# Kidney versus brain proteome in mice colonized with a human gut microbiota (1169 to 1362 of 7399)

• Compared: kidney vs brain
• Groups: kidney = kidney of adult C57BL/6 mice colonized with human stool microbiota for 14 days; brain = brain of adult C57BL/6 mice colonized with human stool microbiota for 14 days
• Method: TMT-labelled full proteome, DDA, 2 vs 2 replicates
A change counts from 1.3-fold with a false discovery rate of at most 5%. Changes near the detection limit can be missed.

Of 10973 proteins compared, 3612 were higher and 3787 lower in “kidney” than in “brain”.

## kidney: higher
• Immunoglobulin kappa variable 5-39 (Igkv5-39) — 3.4×, 2/2 agree, q=0.002
• Monocarboxylate transporter 2 (Slc16a7) — 3.4×, 2/2 agree, q=4e-05
• Radixin (Rdx) — 3.4×, 2/2 agree, q=4e-05
• Transmembrane protein 176B (Tmem176b) — 3.4×, 2/2 agree, q=4e-05
• Scaffold protein ILK (Ilk) — 3.4×, 2/2 agree, q=4e-05
• Pleckstrin homology domain-containing family A member 7 (Plekha7) — 3.4×, 2/2 agree, q=4e-05
• Rho GTPase-activating protein 24 (Arhgap24) — 3.4×, 2/2 agree, q=4e-05
• Mitochondrial inner membrane protein Mpv17 (Mpv17) — 3.4×, 2/2 agree, q=4e-05
• UbiA prenyltransferase domain-containing protein 1 (Ubiad1) — 3.4×, 2/2 agree, q=4e-05
• E3 ubiquitin-protein ligase RNFT1 (Rnft1) — 3.4×, 2/2 agree, q=0.0002
• N-acylglucosamine 2-epimerase (Renbp) — 3.4×, 2/2 agree, q=4e-05
• Carboxymethylenebutenolidase homolog (Cmbl) — 3.4×, 2/2 agree, q=4e-05
• Caspase-6 (Casp6) — 3.4×, 2/2 agree, q=4e-05
• Lumican (Lum) — 3.3×, 2/2 agree, q=5e-05
• FGGY carbohydrate kinase domain-containing protein (Fggy) — 3.3×, 2/2 agree, q=0.0001
• MICOS complex subunit Mic27 (Apool) — 3.3×, 2/2 agree, q=4e-05
• Polypeptide N-acetylgalactosaminyltransferase 14 (Galnt14) — 3.3×, 2/2 agree, q=4e-05
• Caspase-8 (Casp8) — 3.3×, 2/2 agree, q=6e-05
• Transthyretin (Ttr) — 3.3×, 2/2 agree, q=0.0002
• Protocadherin-12 (Pcdh12) — 3.3×, 2/2 agree, q=0.0001
• Retinol-binding protein 4 (Rbp4) — 3.3×, 2/2 agree, q=0.0005
• Epithelial cell adhesion molecule (Epcam) — 3.3×, 2/2 agree, q=8e-05
• Galectin-1 (Lgals1) — 3.3×, 2/2 agree, q=4e-05
• Kynurenine--oxoglutarate transaminase 3 (Kyat3) — 3.3×, 2/2 agree, q=0.0001
• Ribonuclease K6 (Rnase6) — 3.3×, 2/2 agree, q=5e-05
• Ras-related protein Rab-25 (Rab25) — 3.3×, 2/2 agree, q=4e-05
• Keratinocyte-associated transmembrane protein 2 (Kct2) — 3.3×, 2/2 agree, q=4e-05
• Fibulin-7 (Fbln7) — 3.3×, 2/2 agree, q=4e-05
• Fibrinogen gamma chain (Fgg) — 3.3×, 2/2 agree, q=4e-05
• N-fatty-acyl-amino acid synthase/hydrolase PM20D1 (Pm20d1) — 3.3×, 2/2 agree, q=0.0002
• Complement C3 (C3) — 3.3×, 2/2 agree, q=4e-05
• Cartilage-associated protein (Crtap) — 3.3×, 2/2 agree, q=4e-05
• Synaptosomal-associated protein 23 (Snap23) — 3.3×, 2/2 agree, q=5e-05
• Polypeptide N-acetylgalactosaminyltransferase 11 (Galnt11) — 3.3×, 2/2 agree, q=4e-05
• Prolargin (Prelp) — 3.3×, 2/2 agree, q=0.0001
• Podocalyxin (Podxl) — 3.3×, 2/2 agree, q=0.0002
• ATP-dependent clpX-like chaperone, mitochondrial (Clpx) — 3.3×, 2/2 agree, q=5e-05
• TNF receptor-associated factor 4 (Traf4) — 3.3×, 2/2 agree, q=9e-05
• Integrin alpha-1 (Itga1) — 3.3×, 2/2 agree, q=4e-05
• Solute carrier family 22 member 4 (Slc22a4) — 3.3×, 2/2 agree, q=4e-05
• Selenium-binding protein 2 (Selenbp2) — 3.3×, 2/2 agree, q=0.0008
• Ceramide synthase 5 (Cers5) — 3.3×, 2/2 agree, q=4e-05
• Collagen alpha-1(IV) chain (Col4a1) — 3.3×, 2/2 agree, q=0.0001
• Immunoglobulin heavy constant gamma 2C (Ighg2c) — 3.3×, 2/2 agree, q=0.0002
• Inorganic pyrophosphatase 2, mitochondrial (Ppa2) — 3.3×, 2/2 agree, q=4e-05
• Ribokinase (Rbks) — 3.3×, 2/2 agree, q=9e-05
• V-type proton ATPase subunit d 2 (Atp6v0d2) — 3.3×, 2/2 agree, q=4e-05
• PGAP2-interacting protein (Cwh43) — 3.3×, 2/2 agree, q=4e-05
• Mitochondrial ornithine transporter 1 (Slc25a15) — 3.3×, 2/2 agree, q=0.0001
• Solute carrier family 35 member F2 (Slc35f2) — 3.3×, 2/2 agree, q=9e-05
• Electron transfer flavoprotein regulatory factor 1 (Etfrf1) — 3.3×, 2/2 agree, q=4e-05
• Kelch domain-containing protein 7A (Klhdc7a) — 3.3×, 2/2 agree, q=4e-05
• NPC intracellular cholesterol transporter 2 (Npc2) — 3.3×, 2/2 agree, q=4e-05
• Carboxylic ester hydrolase (Ces2b) — 3.3×, 2/2 agree, q=4e-05
• Integrin beta-1 (Itgb1) — 3.3×, 2/2 agree, q=4e-05
• Large neutral amino acids transporter small subunit 3 (Slc43a1) — 3.3×, 2/2 agree, q=4e-05
• Tissue alpha-L-fucosidase (Fuca1) — 3.3×, 2/2 agree, q=4e-05
• Caveolae-associated protein 2 (Cavin2) — 3.3×, 2/2 agree, q=4e-05
• AT-rich interactive domain-containing protein 5A (Arid5a) — 3.3×, 2/2 agree, q=0.0001
• Probable N-acetyltransferase family 8 member 5 (Nat8f5) — 3.2×, 2/2 agree, q=7e-05
• Peroxidasin homolog (Pxdn) — 3.2×, 2/2 agree, q=4e-05
• 3'(2'),5'-bisphosphate nucleotidase 1 (Bpnt1) — 3.2×, 2/2 agree, q=4e-05
• Apoptosis-inducing factor 1, mitochondrial (Aifm1) — 3.2×, 2/2 agree, q=4e-05
• Uteroglobin (Scgb1a1) — 3.2×, 2/2 agree, q=4e-05
• Uridine phosphorylase 1 (Upp1) — 3.2×, 2/2 agree, q=4e-05
• Coiled-coil domain-containing protein 160 (Ccdc160) — 3.2×, 2/2 agree, q=4e-05
• NHL repeat-containing protein 3 (Nhlrc3) — 3.2×, 2/2 agree, q=0.0005
• Arginase-2, mitochondrial (Arg2) — 3.2×, 2/2 agree, q=4e-05
• GDH/6PGL endoplasmic bifunctional protein (H6pd) — 3.2×, 2/2 agree, q=0.0001
• Fatty acid desaturase 3 (Fads3) — 3.2×, 2/2 agree, q=5e-05
• Phytanoyl-CoA dioxygenase, peroxisomal (Phyh) — 3.2×, 2/2 agree, q=0.0001
• Cyclin-dependent kinase 6 (Cdk6) — 3.2×, 2/2 agree, q=4e-05
• Pregnancy zone protein (Pzp) — 3.2×, 2/2 agree, q=6e-05
• Tubulin monoglutamylase TTLL4 (Ttll4) — 3.2×, 2/2 agree, q=7e-05
• Ig gamma-3 chain C region (P03987) — 3.2×, 2/2 agree, q=0.0001
• Fibrinogen alpha chain (Fga) — 3.2×, 2/2 agree, q=6e-05
• Protein HTATIP2 (Htatip2) — 3.2×, 2/2 agree, q=4e-05
• Anoctamin-6 (Ano6) — 3.2×, 2/2 agree, q=4e-05
• Ubiquinone biosynthesis protein COQ4 homolog, mitochondrial (Coq4) — 3.2×, 2/2 agree, q=4e-05
• Plakophilin-3 (Pkp3) — 3.2×, 2/2 agree, q=4e-05
• Single Ig IL-1-related receptor (Sigirr) — 3.2×, 2/2 agree, q=5e-05
• Vitamin D-binding protein (Gc) — 3.2×, 2/2 agree, q=0.0003
• Protein FAM3A (Fam3a) — 3.2×, 2/2 agree, q=4e-05
• 3-oxo-5-alpha-steroid 4-dehydrogenase 2 (Srd5a2) — 3.2×, 2/2 agree, q=7e-05
• Exocyst complex component 3-like 2 (Exoc3l2) — 3.2×, 2/2 agree, q=4e-05
• ATP-sensitive inward rectifier potassium channel 15 (Kcnj15) — 3.2×, 2/2 agree, q=5e-05
• Choline transporter-like protein 3 (Slc44a3) — 3.2×, 2/2 agree, q=6e-05
• Collagen alpha-1(XV) chain (Col15a1) — 3.2×, 2/2 agree, q=6e-05
• Potassium channel TASK2 (Kcnk5) — 3.2×, 2/2 agree, q=6e-05
• Carbonic anhydrase 1 (Ca1) — 3.2×, 2/2 agree, q=4e-05
• 3',5'-cyclic-AMP phosphodiesterase 4C (Pde4c) — 3.2×, 2/2 agree, q=4e-05
• Cytochrome P450 7B1 (Cyp7b1) — 3.2×, 2/2 agree, q=5e-05
• Lysosomal thioesterase PPT2 (Ppt2) — 3.2×, 2/2 agree, q=4e-05
• Transmembrane protein 82 (Tmem82) — 3.2×, 2/2 agree, q=5e-05
• Rab11 family-interacting protein 3 (Rab11fip3) — 3.2×, 2/2 agree, q=5e-05
• SH3KBP1-binding protein 1 (Shkbp1) — 3.2×, 2/2 agree, q=4e-05
• Nephrocystin-3 (Nphp3) — 3.2×, 2/2 agree, q=4e-05

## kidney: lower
• Ras-related C3 botulinum toxin substrate 3 (Rac3) — 4.8×, 2/2 agree, q=3e-05
• Jouberin (Ahi1) — 4.8×, 2/2 agree, q=3e-05
• FSD1-like protein (Fsd1l) — 4.8×, 2/2 agree, q=3e-05
• Neural cell adhesion molecule L1 (L1cam) — 4.8×, 2/2 agree, q=4e-05
• 1-phosphatidylinositol 4,5-bisphosphate phosphodiesterase beta-1 (Plcb1) — 4.8×, 2/2 agree, q=3e-05
• Diacylglycerol kinase gamma (Dgkg) — 4.8×, 2/2 agree, q=3e-05
• Glutamate receptor ionotropic, NMDA 2A (Grin2a) — 4.8×, 2/2 agree, q=3e-05
• Histone-lysine N-methyltransferase SETD7 (Setd7) — 4.8×, 2/2 agree, q=3e-05
• Prickle-like protein 2 (Prickle2) — 4.8×, 2/2 agree, q=3e-05
• Small glutamine-rich tetratricopeptide repeat-containing protein beta (Sgtb) — 4.8×, 2/2 agree, q=3e-05
• Transmembrane protein 179 (Tmem179) — 4.8×, 2/2 agree, q=3e-05
• Endosome/lysosome-associated apoptosis and autophagy regulator family member 2 (Elapor2) — 4.8×, 2/2 agree, q=3e-05
• Uncharacterized protein KIAA0513 (Kiaa0513) — 4.8×, 2/2 agree, q=3e-05
• Kinesin heavy chain isoform 5A (Kif5a) — 4.8×, 2/2 agree, q=3e-05
• Disintegrin and metalloproteinase domain-containing protein 11 (Adam11) — 4.7×, 2/2 agree, q=3e-05
• Microtubule-associated protein RP/EB family member 3 (Mapre3) — 4.7×, 2/2 agree, q=3e-05
• Microtubule-associated protein 1 light chain 3 alpha (Map1lc3a) — 4.7×, 2/2 agree, q=3e-05
• SLIT-ROBO Rho GTPase-activating protein 3 (Srgap3) — 4.7×, 2/2 agree, q=3e-05
• Liprin-alpha-3 (Ppfia3) — 4.7×, 2/2 agree, q=3e-05
• Transmembrane protein 278 (Tmem278) — 4.7×, 2/2 agree, q=3e-05
• VPS10 domain-containing receptor SorCS2 (Sorcs2) — 4.7×, 2/2 agree, q=3e-05
• Metabotropic glutamate receptor 2 (Grm2) — 4.7×, 2/2 agree, q=3e-05
• Chromogranin-A (Chga) — 4.7×, 2/2 agree, q=3e-05
• RELT-like protein 2 (Rell2) — 4.7×, 2/2 agree, q=3e-05
• Leucine-rich repeat transmembrane neuronal protein 1 (Lrrtm1) — 4.7×, 2/2 agree, q=3e-05
• Guanine deaminase (Gda) — 4.7×, 2/2 agree, q=3e-05
• Histone-lysine N-methyltransferase 2C (Kmt2c) — 4.7×, 2/2 agree, q=8e-05
• CREB-regulated transcription coactivator 1 (Crtc1) — 4.7×, 2/2 agree, q=3e-05
• RasGAP-activating-like protein 1 (Rasal1) — 4.7×, 2/2 agree, q=3e-05
• Caskin-1 (Caskin1) — 4.7×, 2/2 agree, q=3e-05
• Polypyrimidine tract-binding protein 2 (Ptbp2) — 4.7×, 2/2 agree, q=3e-05
• Protein rogdi homolog (Rogdi) — 4.7×, 2/2 agree, q=3e-05
• ADP-ribose glycohydrolase MACROD2 (Macrod2) — 4.6×, 2/2 agree, q=3e-05
• Calmegin (Clgn) — 4.6×, 2/2 agree, q=9e-05
• Adhesion G protein-coupled receptor B1 (Adgrb1) — 4.6×, 2/2 agree, q=5e-05
• DmX-like protein 2 (Dmxl2) — 4.6×, 2/2 agree, q=3e-05
• Adenylate cyclase type 5 (Adcy5) — 4.6×, 2/2 agree, q=3e-05
• Zinc finger protein ZIC 1 (Zic1) — 4.6×, 2/2 agree, q=0.003
• Synaptic vesicle glycoprotein 2C (Sv2c) — 4.6×, 2/2 agree, q=3e-05
• Beta-crystallin B1 (Crybb1) — 4.6×, 2/2 agree, q=4e-05
• 14-3-3 protein gamma (Ywhag) — 4.6×, 2/2 agree, q=3e-05
• Protein BEX2 (Bex2) — 4.6×, 2/2 agree, q=3e-05
• Diacylglycerol kinase iota (Dgki) — 4.6×, 2/2 agree, q=3e-05
• Glutamate receptor 4 (Gria4) — 4.6×, 2/2 agree, q=3e-05
• Alpha-endosulfine (Ensa) — 4.6×, 2/2 agree, q=3e-05
• Phospholipid phosphatase-related protein type 4 (Plppr4) — 4.6×, 2/2 agree, q=3e-05
• Ankyrin repeat domain-containing protein 63 (Ankrd63) — 4.6×, 2/2 agree, q=3e-05
• Coiled-coil domain-containing protein 85B (Ccdc85b) — 4.6×, 2/2 agree, q=4e-05
• Membrane-associated phosphatidylinositol transfer protein 1 (Pitpnm1) — 4.6×, 2/2 agree, q=3e-05
• Phosphatidylinositol 5-phosphate 4-kinase type-2 beta (Pip4k2b) — 4.6×, 2/2 agree, q=3e-05
• Clavesin-1 (Clvs1) — 4.6×, 2/2 agree, q=3e-05
• Regulator of G-protein signaling 20 (Rgs20) — 4.6×, 2/2 agree, q=3e-05
• Glutamate receptor ionotropic, NMDA 2B (Grin2b) — 4.6×, 2/2 agree, q=3e-05
• Serine/threonine-protein kinase MARK1 (Mark1) — 4.6×, 2/2 agree, q=3e-05
• Septin-4 (Septin4) — 4.6×, 2/2 agree, q=3e-05
• UPF0606 protein KIAA1549 (Kiaa1549) — 4.6×, 2/2 agree, q=3e-05
• Contactin-associated protein-like 2 (Cntnap2) — 4.6×, 2/2 agree, q=3e-05
• Calcium/calmodulin-dependent protein kinase kinase 2 (Camkk2) — 4.6×, 2/2 agree, q=3e-05
• Protein phosphatase 1E (Ppm1e) — 4.5×, 2/2 agree, q=3e-05
• Voltage-gated potassium channel subunit beta-1 (Kcnab1) — 4.5×, 2/2 agree, q=3e-05
• Glycogen phosphorylase, muscle form (Pygm) — 4.5×, 2/2 agree, q=3e-05
• Calcium-responsive transactivator (Ss18l1) — 4.5×, 2/2 agree, q=3e-05
• Calcium/calmodulin-dependent protein kinase type 1G (Camk1g) — 4.5×, 2/2 agree, q=3e-05
• Serine/threonine-protein kinase LMTK1 (Aatk) — 4.5×, 2/2 agree, q=3e-05
• NAC-alpha domain-containing protein 1 (Nacad) — 4.5×, 2/2 agree, q=3e-05
• Sodium channel regulatory subunit beta-1 (Scn1b) — 4.5×, 2/2 agree, q=3e-05
• Phosphatidylinositol 5-phosphate 4-kinase type-2 alpha (Pip4k2a) — 4.5×, 2/2 agree, q=3e-05
• Leukocyte elastase inhibitor B (Serpinb1b) — 4.5×, 2/2 agree, q=0.0002
• Creatine kinase U-type, mitochondrial (Ckmt1) — 4.5×, 2/2 agree, q=3e-05
• Enolase-phosphatase E1 (Enoph1) — 4.5×, 2/2 agree, q=3e-05
• Rho GTPase-activating protein 39 (Arhgap39) — 4.5×, 2/2 agree, q=3e-05
• Protein tweety homolog 3 (Ttyh3) — 4.5×, 2/2 agree, q=3e-05
• Serine/threonine-protein kinase DCLK2 (Dclk2) — 4.5×, 2/2 agree, q=3e-05
• Lysophosphatidic acid receptor 1 (Lpar1) — 4.5×, 2/2 agree, q=4e-05
• Ectonucleoside triphosphate diphosphohydrolase 3 (Entpd3) — 4.5×, 2/2 agree, q=3e-05
• Serine/threonine-protein kinase BRSK1 (Brsk1) — 4.5×, 2/2 agree, q=3e-05
• Neurabin-2 (Ppp1r9b) — 4.5×, 2/2 agree, q=3e-05
• Myelin-associated oligodendrocyte basic protein (Mobp) — 4.5×, 2/2 agree, q=3e-05
• Reticulon-3 (Rtn3) — 4.5×, 2/2 agree, q=3e-05
• Voltage-dependent L-type calcium channel subunit beta-4 (Cacnb4) — 4.5×, 2/2 agree, q=3e-05
• Potassium voltage-gated channel subfamily A member 3 (Kcna3) — 4.5×, 2/2 agree, q=5e-05
• Actin-binding protein WASF3 (Wasf3) — 4.5×, 2/2 agree, q=3e-05
• Phytanoyl-CoA hydroxylase-interacting protein-like (Phyhipl) — 4.5×, 2/2 agree, q=3e-05
• Kinesin-like protein KIF1A (Kif1a) — 4.5×, 2/2 agree, q=3e-05
• Adhesion G protein-coupled receptor L1 (Adgrl1) — 4.5×, 2/2 agree, q=3e-05
• Junctional adhesion molecule C (Jam3) — 4.5×, 2/2 agree, q=3e-05
• Copine-9 (Cpne9) — 4.5×, 2/2 agree, q=3e-05
• 1-phosphatidylinositol 4,5-bisphosphate phosphodiesterase (Plcb4) — 4.5×, 2/2 agree, q=3e-05
• cAMP-regulated phosphoprotein 21 (Arpp21) — 4.5×, 2/2 agree, q=6e-05
• Contactin-4 (Cntn4) — 4.5×, 2/2 agree, q=0.0002
• Tubulin beta-5 chain (Tubb5) — 4.5×, 2/2 agree, q=3e-05
• Disks large-associated protein 4 (Dlgap4) — 4.5×, 2/2 agree, q=3e-05
• Copine-5 (Cpne5) — 4.5×, 2/2 agree, q=3e-05
• Polypeptide N-acetylgalactosaminyltransferase 13 (Galnt13) — 4.4×, 2/2 agree, q=6e-05
• Neutral amino acid transporter A (Slc1a4) — 4.4×, 2/2 agree, q=3e-05
• Ephrin-B3 (Efnb3) — 4.4×, 2/2 agree, q=3e-05
• MORN repeat-containing protein 4 (Morn4) — 4.4×, 2/2 agree, q=3e-05